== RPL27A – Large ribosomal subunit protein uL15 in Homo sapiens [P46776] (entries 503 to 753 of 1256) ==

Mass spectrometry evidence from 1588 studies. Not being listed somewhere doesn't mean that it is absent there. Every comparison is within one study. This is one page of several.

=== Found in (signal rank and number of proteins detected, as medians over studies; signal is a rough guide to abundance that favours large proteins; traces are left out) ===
• monocyte-derived mature dendritic cells (Homo sapiens with Human alphaherpesvirus 1) — rank 500 of 3900 (1 study)
• pericytes (Homo sapiens with Human immunodeficiency virus 1 with Severe acute respiratory syndrome coronavirus 2) — rank 650 of 6500 (1 study)
• myoblasts — rank 420 of 2700 (2 studies, 340 to 490)
• OE19 cells — rank 460 of 3200 (1 study)
• differentiated SH-SY5Y cells — rank 300 of 1300 (1 study)
• bronchial epithelial cells (Homo sapiens with Severe acute respiratory syndrome coronavirus 2) — rank 600 of 5400 (1 study)
• alveolar type 2 epithelial cells — rank 410 of 2600 (1 study)
• CCRF-CEM cells — rank 490 of 3600 (1 study)
• SNU-475 cells — rank 260 of 1000 (1 study)
• conventional CD4+ T cells — rank 450 of 3000 (1 study)
• fibroblastic foci — rank 370 of 2000 (2 studies, 180 to 560)
• bone marrow stromal cells — rank 440 of 2800 (2 studies, 230 to 650)
• pericytes (Homo sapiens with Severe acute respiratory syndrome coronavirus 2) — rank 670 of 6500 (1 study)
• macrophages — rank 500 of 3600 (2 studies, 470 to 530)
• lung — rank 460 of 3100 (9 studies, middle half 290 to 770)
• NCI-H838 cells — rank 470 of 3100 (1 study)
• glomeruli — rank 520 of 3800 (2 studies, 230 to 820)
• colorectal tumor — rank 540 of 4000 (5 studies, 280 to 1100)
• Capan-2 cells — rank 420 of 2400 (3 studies, 300 to 640)
• cancer cell lines — rank 710 of 6900 (2 studies, 71 to 1300)
• VCaP cells — rank 670 of 6300 (2 studies, 660 to 690)
• esophagus — rank 450 of 2800 (6 studies, 44 to 1300)
• circulating osteoprogenitor cells — rank 460 of 2900 (1 study)
• Hep3B2.1-7 cells — rank 700 of 6600 (1 study)
• foreskin fibroblasts — rank 470 of 3000 (3 studies, 380 to 3800)
• HEK293T cells (Homo sapiens with Human immunodeficiency virus 1) — rank 240 of 800 (1 study)
• coronary artery endothelial cells — rank 550 of 3900 (4 studies, 200 to 930)
• CD3+ T cells — rank 490 of 3100 (1 study)
• PL-21 cells — rank 660 of 5700 (1 study)
• cancer-associated fibroblasts — rank 720 of 6700 (2 studies, 120 to 1300)
• NUGC cells — rank 420 of 2200 (1 study)
• monocyte-derived mature dendritic cells (Homo sapiens with Human alphaherpesvirus 2) — rank 550 of 3900 (1 study)
• IMR-90 cells — rank 760 of 7500 (1 study)
• ARPE-19 cells — rank 720 of 6600 (2 studies, 82 to 1400)
• COR-L24 cells — rank 820 of 8500 (1 study)
• ascending colon — rank 420 of 2300 (1 study)
• 786-O cells — rank 360 of 1600 (3 studies, 290 to 470)
• vertebra bone marrow — rank 660 of 5400 (1 study)
• glioblastoma — rank 520 of 3400 (8 studies, middle half 230 to 680)
• thymus — rank 490 of 3100 (1 study)
• breast lobules — rank 270 of 900 (1 study)
• A673 cells — rank 690 of 5900 (2 studies, 300 to 1100)
• ACH-3P cells — rank 460 of 2600 (1 study)
• low-grade serous ovarian cancer cells — rank 520 of 3400 (1 study)
• gastric tumor stroma — rank 350 of 1500 (1 study)
• CFPAC-1 cells — rank 420 of 2200 (2 studies)
• stem cell-derived cardiomyocyte aggregates — rank 570 of 4000 (1 study)
• HPAC cells — rank 440 of 2400 (3 studies, 320 to 2000)
• cortical neurons — rank 420 of 2200 (1 study)
• dermal microvascular endothelial cells — rank 740 of 6700 (2 studies, 45 to 1400)
• BT-474 cells — rank 700 of 5800 (4 studies, 150 to 2600)
• Huh1 cells — rank 700 of 5900 (2 studies, 88 to 1300)
• amnion — rank 420 of 2100 (1 study)
• fibroblasts (Homo sapiens with human cytomegalovirus) — rank 740 of 6600 (1 study)
• regulatory T cells — rank 510 of 3100 (1 study)
• HCC38 cells — rank 280 of 960 (1 study)
• myoblasts (Homo sapiens with Zika virus) — rank 530 of 3300 (1 study)
• anus — rank 470 of 2600 (1 study)
• P12-ICHIKAWA cells — rank 540 of 3300 (1 study)
• astrocytes (Homo sapiens with Severe acute respiratory syndrome coronavirus 2) — rank 700 of 5600 (1 study)
• coronary artery smooth muscle cells — rank 560 of 3600 (2 studies, 540 to 580)
• ECRF24 cells — rank 540 of 3300 (1 study)
• NBL-S cells — rank 590 of 3900 (1 study)
• 451Lu cells — rank 600 of 4000 (1 study)
• intestine — rank 460 of 2400 (2 studies, 120 to 810)
• bone marrow plasma cells — rank 670 of 4900 (2 studies, 160 to 1200)
• MDA-MB-468 cells — rank 710 of 5600 (5 studies, 420 to 2000)
• fibroblasts (Homo sapiens with Human betaherpesvirus 5) — rank 790 of 6900 (1 study)
• HSC-6 cells — rank 540 of 3200 (1 study)
• lymph node — rank 430 of 2000 (1 study)
• RPMI-8226 cells — rank 670 of 4900 (3 studies, 99 to 880)
• thrombus — rank 460 of 2300 (1 study)
• HPAF-II cells — rank 500 of 2700 (3 studies, 300 to 510)
• meibomian gland carcinoma cells — rank 590 of 3800 (1 study)
• mature monocyte-derived dendritic cells (Homo sapiens with human herpesvirus 2) — rank 600 of 3800 (1 study)
• neuroblastoma cells — rank 470 of 2300 (2 studies, 340 to 590)
• astrocytes (Homo sapiens with Human immunodeficiency virus 1 with Severe acute respiratory syndrome coronavirus 2) — rank 730 of 5600 (1 study)
• UM-UC-3 cells — rank 630 of 4100 (2 studies, 240 to 1000)
• BT-20 cells — rank 760 of 6000 (2 studies, 130 to 1400)
• intervertebral disc (Homo sapiens with Mycobacterium tuberculosis) — rank 360 of 1400 (1 study)
• bronchial epithelial cells (Homo sapiens with Severe acute respiratory syndrome-related coronavirus) — rank 720 of 5400 (1 study)
• Ewing sarcoma xenograft tumors (Homo sapiens with Mus musculus) — rank 730 of 5600 (1 study)
• olfactory bulb — rank 570 of 3300 (1 study)
• A549 cells (Homo sapiens with Human adenovirus C serotype 5) — rank 740 of 5600 (1 study)
• ovarian carcinoma — rank 660 of 4400 (1 study)
• jejunal mucosa — rank 790 of 6400 (1 study)
• HEK293T cells (Homo sapiens with Human immunodeficiency virus 2) — rank 280 of 820 (1 study)
• pheochromocytoma cells — rank 600 of 3600 (1 study)
• valve interstitial cells — rank 860 of 7600 (1 study)
• bone marrow-derived mesenchymal stromal cells — rank 250 of 650 (1 study)
• bladder cancer cell lines — rank 700 of 4900 (1 study)
• HFE cells — rank 410 of 1700 (1 study)
• adrenal medulla — rank 500 of 2400 (1 study)
• hepatocytes — rank 600 of 3500 (7 studies, 400 to 1500)
• interventricular septum — rank 750 of 5400 (1 study)
• SiHa cells — rank 380 of 1400 (1 study)
• 2-cell embryo — rank 790 of 6100 (1 study)
• HSB-2 cells — rank 590 of 3300 (1 study)
• trophoblast stem cells — rank 740 of 5200 (2 studies, 63 to 1400)
• MOLT-4 cells — rank 780 of 5600 (2 studies, 560 to 990)
• lung microvascular endothelial cells — rank 700 of 4600 (1 study)
• adrenal gland — rank 820 of 6300 (3 studies, 600 to 1100)
• IMR-32 cells — rank 580 of 3200 (1 study)
• lung airway cells — rank 400 of 1500 (1 study)
• myocardium — rank 560 of 2800 (1 study)
• PEER cells — rank 610 of 3400 (1 study)
• temporal artery — rank 680 of 4200 (1 study)
• seminal vesicle — rank 450 of 1800 (1 study)
• LOUCY cells — rank 640 of 3600 (1 study)
• KARPAS-45 cells — rank 610 of 3400 (1 study)
• gingiva — rank 400 of 1400 (1 study)
• iPSC-derived astrocytes (Homo sapiens with JC polyomavirus) — rank 920 of 7600 (1 study)
• ALL-SIL cells — rank 610 of 3300 (1 study)
• HK-2 cells (Homo sapiens with Severe acute respiratory syndrome coronavirus 2) — rank 700 of 4300 (1 study)
• bone marrow leukemic blasts — rank 500 of 2200 (1 study)
• OKF6/TERT1 cells — rank 690 of 4100 (1 study)
• aortic valve — rank 670 of 3800 (1 study)
• HPB-ALL cells — rank 610 of 3200 (1 study)
• skeletal muscle myotubes — rank 630 of 3400 (2 studies, 250 to 1000)
• pancreatic stroma — rank 490 of 2000 (1 study)
• tumor-associated macrophages — rank 750 of 4700 (2 studies, 460 to 1000)
• Caco-2 cells (Homo sapiens with Severe acute respiratory syndrome coronavirus 2) — rank 780 of 5100 (4 studies, 280 to 1600)
• bronchoalveolar lavage fluid — rank 740 of 4600 (1 study)
• iPSC-derived neural stem cells (Homo sapiens with Zika virus) — rank 420 of 1500 (1 study)
• HLE-B3 cells — rank 760 of 4600 (1 study)
• triple-negative breast cancer cells — rank 530 of 2300 (1 study)
• placental villi — rank 640 of 3200 (1 study)
• prostate cancer organoids — rank 950 of 7100 (1 study)
• paraganglioma — rank 670 of 3500 (1 study)
• iPSC-derived neural stem cells — rank 440 of 1500 (1 study)
• MCF7 and T47D cells — rank 990 of 7400 (1 study)
• frontal lobe — rank 620 of 3000 (1 study)
• neural stem cell spheroids — rank 590 of 2600 (1 study)
• U1 cells (Homo sapiens with Human immunodeficiency virus 1) — rank 930 of 6400 (1 study)
• glioblastoma stem cells — rank 630 of 2900 (2 studies, 500 to 750)
• cerebral cortex — rank 860 of 5500 (5 studies, 660 to 2800)
• sperm — rank 670 of 3300 (8 studies, middle half 600 to 800)
• NB1 cells — rank 1100 of 8300 (2 studies, 140 to 2000)
• skeletal muscle — rank 570 of 2400 (13 studies, middle half 460 to 730)
• tumor interstitial fluid — rank 560 of 2200 (1 study)
• meningioma — rank 550 of 2100 (1 study)
• liver microtissues — rank 430 of 1300 (1 study)
• bone marrow stromal stem cells — rank 720 of 3700 (1 study)
• N/TERT-1 keratinocytes — rank 990 of 6900 (1 study)
• occipital artery — rank 780 of 4200 (1 study)
• high-grade glioma — rank 710 of 3500 (2 studies, 380 to 1000)
• temporal cortex — rank 830 of 4800 (2 studies, 750 to 920)
• thyroid — rank 530 of 1900 (3 studies, 280 to 880)
• MEL202 R625G-DEG cells — rank 1100 of 7900 (1 study)
• duodenum — rank 440 of 1300 (2 studies, 130 to 760)
• bone marrow mesenchymal stem cells — rank 770 of 4000 (3 studies, 64 to 1200)
• iPSC-derived neural stem cells (Homo sapiens with Dengue virus) — rank 470 of 1500 (1 study)
• prostate tumor xenograft — rank 470 of 1500 (1 study)
• breast — rank 630 of 2600 (5 studies, 200 to 1300)
• Hs 578T cells — rank 920 of 5600 (2 studies, 700 to 1100)
• heart left ventricle — rank 910 of 5500 (3 studies, 390 to 1300)
• retina — rank 790 of 4100 (2 studies, 740 to 830)
• skull — rank 800 of 4200 (2 studies, 640 to 960)
• jejunal enterocytes — rank 970 of 6200 (1 study)
• ileal surface epithelium — rank 400 of 1100 (1 study)
• frontal cortex — rank 900 of 5300 (2 studies, 790 to 1000)
• peripheral blood leukocytes — rank 790 of 4100 (1 study)
• air-liquid interface bronchial epithelial cultures (Homo sapiens with Rhinovirus C) — rank 550 of 1900 (1 study)
• BeWo b30 cells — rank 790 of 4000 (1 study)
• epithelium overlying fibroblastic foci — rank 630 of 2500 (1 study)
• ileum — rank 750 of 3500 (1 study)
• urinary bladder — rank 700 of 3100 (2 studies, 700 to 710)
• monocytes — rank 690 of 2900 (4 studies, 430 to 1000)
• brown adipocytes — rank 710 of 3100 (1 study)
• peripheral blood mononuclear cells — rank 990 of 5900 (5 studies, 430 to 2300)
• MDA-MB-435 cells — rank 580 of 2000 (1 study)
• adipose tissue mast cells — rank 700 of 3000 (1 study)
• T2 cells — rank 890 of 4700 (1 study)
• BPH1 cells — rank 510 of 1600 (1 study)
• BT-549 cells — rank 990 of 5900 (4 studies, 150 to 2300)
• brain — rank 890 of 4700 (5 studies, 430 to 2300)
• breast cell lines — rank 640 of 2300 (1 study)
• iPSC-derived cardioids — rank 900 of 4600 (1 study)
• fibroblasts (Homo sapiens with Murine respirovirus) — rank 1100 of 7300 (1 study)
• tear fluid — rank 730 of 3000 (5 studies, 600 to 2100)
• intestinal epithelial cell monolayers — rank 990 of 5500 (1 study)
• heart — rank 710 of 2800 (5 studies, 410 to 1100)
• SW480 and SW620 cells — rank 820 of 3700 (1 study)
• urothelial cells (Homo sapiens with BK polyomavirus) — rank 1200 of 7500 (1 study)
• urothelial cells — rank 1200 of 7500 (1 study)
• WaGa cells (Homo sapiens with Merkel cell polyomavirus) — rank 880 of 4200 (1 study)
• adipocytes — rank 830 of 3700 (2 studies, 600 to 1100)
• HFFF-TERT fibroblasts (Homo sapiens with Vaccinia virus) — rank 1100 of 6900 (2 studies, 1000 to 1300)
• C-28/I2 cells — rank 850 of 3800 (1 study)
• medulloblastoma — rank 1200 of 7700 (2 studies, 500 to 1900)
• blood neutrophils — rank 860 of 3800 (9 studies, middle half 630 to 1300)
• semen — rank 590 of 1800 (1 study)
• osteoblasts — rank 1200 of 7100 (1 study)
• EBC-1 cells — rank 980 of 5000 (2 studies, 220 to 1700)
• tubulointerstitium — rank 500 of 1300 (1 study)
• pancreatic neuroendocrine neoplasm — rank 1200 of 7000 (1 study)
• placental villi (Homo sapiens with Zika virus) — rank 800 of 3200 (1 study)
• ERα-CALUX cells — rank 970 of 4700 (1 study)
• tumor — rank 1100 of 6200 (1 study)
• small airway — rank 740 of 2600 (1 study)
• HFFF-TERT fibroblasts — rank 1200 of 6900 (2 studies, 1000 to 1400)
• pancreatic tumor — rank 1300 of 7600 (3 studies, 750 to 1700)
• nasal epithelium ALI culture (Homo sapiens with Severe acute respiratory syndrome coronavirus 2) — rank 960 of 4300 (1 study)
• nasal mucosa — rank 720 of 2400 (2 studies, 450 to 990)
• SW1990 cells — rank 1200 of 7000 (1 study)
• renal proximal tubular epithelial cells — rank 1300 of 7500 (1 study)
• RD cells (Homo sapiens with Enterovirus A71) — rank 760 of 2600 (1 study)
• kidney tubular epithelial cells — rank 1400 of 9200 (1 study)
• renal proximal tubular epithelial cells (Homo sapiens with BK polyomavirus) — rank 1300 of 7500 (1 study)
• skin-derived mast cells — rank 960 of 4100 (1 study)
• UPMD2 cells — rank 850 of 3200 (1 study)
• distal colon — rank 600 of 1600 (1 study)
• carotid atherosclerotic plaque — rank 840 of 3000 (2 studies, 670 to 1000)
• LNCaP-abl cells — rank 660 of 1900 (1 study)
• 1411H cells — rank 700 of 2100 (1 study)
• Panc 10.05 cells — rank 1100 of 5500 (1 study)
• visceral adipose tissue — rank 750 of 2400 (2 studies, 670 to 840)
• 3D intestinal model (Homo sapiens with Entamoeba histolytica) — rank 550 of 1200 (1 study)
• sputum — rank 730 of 2200 (2 studies, 380 to 1100)
• nasal epithelium ALI culture — rank 1000 of 4300 (1 study)
• iPS cells — rank 990 of 3800 (4 studies, 56 to 1100)
• blood — rank 930 of 3400 (1 study)
• CD8+ T cell clones — rank 850 of 2800 (1 study)
• proximal colon — rank 630 of 1600 (1 study)
• Tig120 fibroblasts — rank 940 of 3500 (1 study)
• pancreatic duct-like organoids — rank 1200 of 5200 (2 studies, 1100 to 1200)
• glioblastoma tumor — rank 910 of 3100 (1 study)
• monocytes (Homo sapiens with Zika virus) — rank 870 of 2800 (1 study)
• cortical organoids — rank 1100 of 4800 (5 studies, 480 to 2800)
• iPSC-derived neural cells — rank 1500 of 8300 (1 study)
• MRC-5 cells (Homo sapiens with Simian adenovirus Y25 with Severe acute respiratory syndrome coronavirus 2) — rank 1300 of 5900 (1 study)
• OE33 cells — rank 1100 of 4600 (2 studies, 300 to 1900)
• 3D bone model — rank 950 of 3300 (1 study)
• MDA-MB-436 cells — rank 670 of 1600 (1 study)
• myospheres — rank 830 of 2500 (1 study)
• luminal progenitor cells — rank 1300 of 5800 (1 study)
• cerebellum — rank 1000 of 3700 (4 studies, 680 to 1700)
• kidney cortex — rank 940 of 3100 (3 studies, 140 to 2100)
• choroid plexus organoids — rank 1400 of 6300 (1 study)
• occipital cortex — rank 1100 of 3800 (1 study)
• Huh7 cells (Homo sapiens with SARS coronavirus) — rank 1400 of 6500 (1 study)
• right atrial appendage — rank 1100 of 3900 (1 study)
• outer annulus fibrosus — rank 680 of 1500 (1 study)
• umbilical cord blood — rank 820 of 2200 (1 study)
• meninges — rank 930 of 2800 (2 studies, 630 to 1200)
• internal thoracic artery endothelial cells — rank 980 of 3000 (1 study)
• appendix — rank 800 of 2000 (1 study)
• colon submucosa/wall — rank 980 of 3000 (1 study)
• 92-1 cells — rank 980 of 2900 (1 study)
• KMS-34 cells — rank 1200 of 4700 (1 study)
• HFFF2 cells (Homo sapiens with Human betaherpesvirus 5) — rank 1500 of 6800 (1 study)